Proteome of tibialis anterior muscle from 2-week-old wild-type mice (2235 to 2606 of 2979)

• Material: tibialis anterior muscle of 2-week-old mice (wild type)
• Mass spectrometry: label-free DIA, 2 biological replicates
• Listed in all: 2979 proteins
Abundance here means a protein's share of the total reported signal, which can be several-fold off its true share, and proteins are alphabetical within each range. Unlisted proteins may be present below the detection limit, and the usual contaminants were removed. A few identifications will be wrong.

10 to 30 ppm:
• Aars2 [Q14CH7]
• Abcb6 [Q9DC29]
• Abcc1 [O35379]
• Abcc4 [E9Q236]
• Abcd1 [P48410]
• Abcd3 [P55096]
• Abi3bp [A0A338P6S8]
• Ablim3 [Q69ZX8]
• Acbd3 [Q8BMP6]
• Acbd5 [Q5XG73]
• Ache [P21836]
• Acly [Q91V92]
• Acsf2 [Q8VCW8]
• Acss2 [Q9QXG4]
• Ado [Q6PDY2]
• Adprs [Q8CG72]
• Adss2 [P46664]
• Aga [Q64191]
• Agfg1 [Q8K2K6]
• Agrn [A2ASQ1]
• Ahcyl1 [Q80SW1]
• Akap1 [O08715]
• Akt1 [P31750]
• Akt1s1 [Q9D1F4]
• Aldh16a1 [Q571I9]
• Aldh3a2 [P47740]
• Aldh5a1 [Q8BWF0]
• Aldh9a1 [Q9JLJ2]
• Angel2 [Q8K1C0]
• Ank2 [Q8C8R3]
• Antkmt [Q501J2]
• Ap1s1 [P61967]
• Ap3d1 [O54774]
• Araf [P04627]
• Arfgef2 [A2A5R2]
• Arhgap1 [Q5FWK3]
• Arl2 [Q9D0J4]
• Armt1 [A6H630]
• Art1 [Q60935]
• Asah1 [Q9WV54]
• Asl [Q91YI0]
• Atg3 [Q9CPX6]
• Atp13a1 [Q9EPE9]
• Atp6v1h [Q8BVE3]
• Babam1 [Q3UI43]
• Bnip1 [Q6QD59]
• Bub3 [Q9WVA3]
• Camk1 [Q91YS8]
• Ccdc51 [Q3URS9]
• Ccdc6 [D3YZP9]
• Cd151 [O35566]
• Cd300lg [Q1ERP8]
• Cd34 [Q64314]
• Cd38 [P56528]
• Cdc5l [Q6A068]
• Cdk5 [P49615]
• CEFIP [D3Z1D3]
• Celf1 [P28659]
• Cfb [P04186]
• Cfh [P06909]
• Chmp2b [Q8BJF9]
• Chmp4b [Q9D8B3]
• Ciapin1 [Q8WTY4]
• Cirbp [P60824]
• Cisd3 [B1AR13]
• Ckap5 [A2AGT5]
• Cmas [Q99KK2]
• Cnp [P16330]
• Copg2 [Q9QXK3]
• Copz1 [P61924]
• Cox11 [Q6P8I6]
• Cox15 [Q8BJ03]
• Cpt1a [P97742]
• Cr1l [Q64735]
• Cradd [O88843]
• Crbn [Q8C7D2]
• Crym [O54983]
• Cyfip1 [Q7TMB8]
• Cyp27a1 [Q9DBG1]
• Dbnl [Q62418]
• Dctn4 [Q8CBY8]
• Dcun1d1 [Q9QZ73]
• Ddx42 [Q810A7]
• Dhx30 [Q99PU8]
• Dkc1 [Q9ESX5]
• Dlg1 [Q811D0]
• Dmac2l [Q9CRA7]
• Dnajb12 [Q9QYI4]
• Dnajb6 [O54946]
• Dnajc13 [D4AFX7]
• Dnm3 [Q8BZ98]
• Dnmt3a [O88508]
• Dpm1 [O70152]
• Dpp9 [Q8BVG4]
• Dtd2 [Q8BHA3]
• Edc4 [Q3UJB9]
• Eea1 [Q8BL66]
• Eepd1 [Q3TGW2]
• Efl1 [Q8C0D5]
• Ei24 [Q61070]
• Eif2b2 [Q99LD9]
• Eif4g3 [Q80XI3]
• Eln [P54320]
• Elp1 [Q7TT37]
• Emc10 [Q3TAS6]
• Emc9 [Q9DB76]
• Emd [O08579]
• Enpp4 [Q8BTJ4]
• Entpd1 [P55772]
• Eps15 [P42567]
• Exoc2 [Q9D4H1]
• F2 [P19221]
• Fastkd2 [Q922E6]
• Fbln2 [P37889]
• Fbxo22 [Q78JE5]
• Fcgrt [Q61559]
• Fdx1 [P46656]
• Fem1aa [Q9Z2G1]
• Fetub [Q9QXC1]
• Filip1 [Q9CS72]
• Fmo1 [P50285]
• Fn3k [Q9ER35]
• Frmd3 [Q8BHD4]
• G6pdx [Q00612]
• Gapvd1 [Q6PAR5]
• Gatm [Q9D964]
• Gbf1 [Q6DFZ1]
• Gga1 [Q8R0H9]
• Git1 [Q68FF6]
• Glg1 [Q61543]
• Gmppa [Q922H4]
• Gmppb [Q8BTZ7]
• Gnb3 [Q61011]
• Gnpat [P98192]
• Golga2 [Q921M4]
• Golga3 [P55937]
• Gpc4 [P51655]
• Gsk3a [Q2NL51]
• Gsk3b [Q9WV60]
• H2-L [P01897]
• Hars2 [Q99KK9]
• Heatr3 [Q8BQM4]
• Hikeshi [Q9DD02]
• Hmgb3 [O54879]
• Hnrnpr [Q8VHM5]
• Hsd17b11 [Q9EQ06]
• Hsdl1 [Q8BTX9]
• Hspa12a [Q8K0U4]
• Ipo4 [Q8VI75]
• Irgm1 [Q60766]
• Iscu [Q9D7P6]
• Ist1 [Q9CX00]
• Itga5 [P11688]
• Itih1 [Q61702]
• Itih3 [Q61704]
• Kank2 [Q8BX02]
• Klhl30 [Q8C3F7]
• Lias [Q99M04]
• Lin7c [O88952]
• Lipt2 [Q9D009]
• Lrrc14b [Q3UJB3]
• Lsm12 [Q9D0R8]
• Lsm7 [Q9CQQ8]
• Luc7l3 [Q5SUF2]
• Lxn [P70202]
• Magt1 [Q9CQY5]
• Manf [Q9CXI5]
• Map7d1 [A2AJI0]
• Mapkapk2 [P49138]
• Mars2 [Q499X9]
• Mettl7a1 [Q8C6B0]
• Mfap5 [Q9QZJ6]
• Mfsd3 [Q5U419]
• Mia3 [Q8BI84]
• Micu2 [Q8CD10]
• Mix23 [Q8R3Q6]
• Mmaa [Q8C7H1]
• Mmrn2 [A6H6E2]
• Mob2 [Q8VI63]
• Mpv17 [P19258]
• Mrpl12 [Q9DB15]
• Mrpl13 [Q9D1P0]
• Mrpl50 [Q8VDT9]
• Mrps16 [Q9CPX7]
• Mrps18a [Q99N85]
• Mrps18b [Q99N84]
• Mrps2 [Q924T2]
• Mrps31 [Q61733]
• Mrto4 [Q9D0I8]
• Mtor [Q9JLN9]
• Mustn1 [Q99JI1]
• Myh14 [Q6URW6]
• Myo1e [E9Q634]
• Myof [Q69ZN7]
• Nadk2 [Q8C5H8]
• Ncam1 [P13595]
• Ncbp2 [Q9CQ49]
• Nck1 [Q99M51]
• Ncstn [P57716]
• Ndufaf2 [Q59J78]
• Neu2 [Q9JMH3]
• Nherf2 [Q9JHL1]
• Nhp2 [Q9CRB2]
• Niban2 [Q8R1F1]
• Nit1 [Q8VDK1]
• Nln [Q91YP2]
• Nme3 [Q9WV85]
• Nrbp1 [Q99J45]
• Nucb2 [P81117]
• Nudcd2 [Q9CQ48]
• Nudt9 [Q8BVU5]
• Nup107 [Q8BH74]
• Nup133 [Q8R0G9]
• Nup54 [Q8BTS4]
• Nup62 [Q63850]
• Nup93 [Q8BJ71]
• Nup98 [Q6PFD9]
• Ogt [Q8CGY8]
• Optn [Q8K3K8]
• Osbpl11 [Q8CI95]
• Otud4 [B2RRE7]
• Otud6b [Q8K2H2]
• Oxa1l [Q8BGA9]
• Oxsm [Q9D404]
• P4ha2 [Q60716]
• Pakap [O54931]
• Pam16 [Q9CQV1]
• Parl [Q5XJY4]
• Parva [Q9EPC1]
• Pbdc1 [Q9D0B6]
• Pdcd10 [Q8VE70]
• Pdcl3 [Q8BVF2]
• Pdpk1 [Q9Z2A0]
• Pef1 [Q8BFY6]
• Pelo [Q80X73]
• Pfkfb1 [P70266]
• Pfkp [Q9WUA3]
• Pgm2 [Q7TSV4]
• Pgpep1 [Q9ESW8]
• Phgdh [Q61753]
• Pin4 [Q9CWW6]
• Pip4k2b [Q80XI4]
• Pitpnb [P53811]
• Plaat3 [Q8R3U1]
• Plekhf1 [Q3TB82]
• Plod1 [Q9R0E2]
• Pnpla2 [Q8BJ56]
• Pnpt1 [Q8K1R3]
• Ppm1f [Q8CGA0]
• Ppp2cb [P62715]
• Ppp2r5e [Q61151]
• Ppp6r2 [Q8R3Q2]
• Ppt2 [O35448]
• Prkca [P20444]
• Prkg1 [P0C605]
• Prph [P15331]
• Psme4 [Q5SSW2]
• Pspc1 [Q8R326]
• Pter [Q60866]
• Ptgfrn [Q9WV91]
• Ptk2 [P34152]
• Puf60 [Q3UEB3]
• Pycr1 [Q922W5]
• Pycr2 [Q922Q4]
• Q8WUR0, Protein C19orf12 homolog
• Rab3gap1 [Q80UJ7]
• Rab3gap2 [Q8BMG7]
• Rab4b [Q91ZR1]
• Rab5c [P35278]
• Rabggtb [P53612]
• Ranbp2 [Q9ERU9]
• Rapgef1 [Q3UHC1]
• Rasip1 [Q3U0S6]
• Rbbp4 [Q60972]
• Rbm39 [Q8VH51]
• Rcn1 [Q05186]
• Rcn2 [Q8BP92]
• Rftn1 [Q6A0D4]
• Rnase4 [Q9JJH1]
• Rnmt [Q9D0L8]
• Rnpep [Q8VCT3]
• Rrm1 [P07742]
• Rwdd1 [Q9CQK7]
• S100a4 [P07091]
• Sacs [Q9JLC8]
• Sae1 [Q9R1T2]
• Scamp3 [O35609]
• Sec16a [E9QAT4]
• Sec23ip [Q6NZC7]
• Sec24b [Q80ZX0]
• Septin8 [Q8CHH9]
• Serping1 [P97290]
• Sf3a1 [Q8K4Z5]
• Sgta [Q8BJU0]
• Sh3glb2 [Q8R3V5]
• Sirt5 [Q8K2C6]
• Slc25a24 [Q8BMD8]
• Slc30a9 [Q5IRJ6]
• Smarca5 [Q91ZW3]
• Smc3 [Q9CW03]
• Smu1 [Q3UKJ7]
• Snrpa1 [P57784]
• Sntb2 [Q61235]
• Snw1 [Q9CSN1]
• Snx1 [Q9WV80]
• Snx27 [Q3UHD6]
• Snx5 [Q9D8U8]
• Sorbs2 [Q3UTJ2]
• Sord [Q64442]
• Spag7 [Q7TNE3]
• Spg7 [Q3ULF4]
• Srp19 [Q9D7A6]
• Ssrp1 [Q08943]
• Stat3 [P42227]
• Stk38 [Q91VJ4]
• Stom [P54116]
• Stub1 [Q9WUD1]
• Stx12 [Q9ER00]
• Supt5h [O55201]
• Sync [Q9EPM5]
• Tatdn1 [Q6P8M1]
• Tbcd [Q8BYA0]
• Tbl2 [Q9R099]
• Tceal5 [Q8CCT4]
• Timm13 [P62075]
• Timm29 [Q8BGX2]
• Timmdc1 [Q8BUY5]
• Tkfc [Q8VC30]
• Tm9sf2 [P58021]
• Tmcc1 [Q69ZZ6]
• Tmed1 [Q3V009]
• Tmlhe [Q91ZE0]
• Tnik/Mink1 [P83510]
• Tnks1bp1 [P58871]
• Tom1l2 [Q5SRX1]
• Tprkb [Q8QZZ7]
• Trappc2l [Q9JME7]
• Trappc5 [Q9CQA1]
• Trim25 [Q61510]
• Trip12 [G5E870]
• Trnt1 [Q8K1J6]
• Tsnax [Q9QZE7]
• Tspan8 [Q8R3G9]
• Ttc19 [Q8CC21]
• Ttc38 [A3KMP2]
• Tubg1/Tubg2 [P83887]
• Twf1 [Q91YR1]
• Txn2 [P97493]
• Txnip [Q8BG60]
• Txnrd2 [Q9JLT4]
• Ube2f [Q9CY34]
• Ube2o [Q6ZPJ3]
• Ube2z [Q3UE37]
• Ubtf [P25976]
• Ubxn6 [Q99PL6]
• Ufsp2 [Q99K23]
• Urod [P70697]
• Usp2 [O88623]
• Utrn [E9Q6R7]
• Vac14 [Q80WQ2]
• Vasp [P70460]
• Vps13c [Q8BX70]
• Vta1 [Q9CR26]
• Wbp2 [P97765]
• Wdr37 [Q8CBE3]
• Wdr5 [P61965]
• Wnk1 [P83741]
• Xrcc5 [P27641]
• Xrn2 [Q9DBR1]
• Yars2 [Q8BYL4]
• Ythdf3 [Q8BYK6]
• Zmpste24 [Q80W54]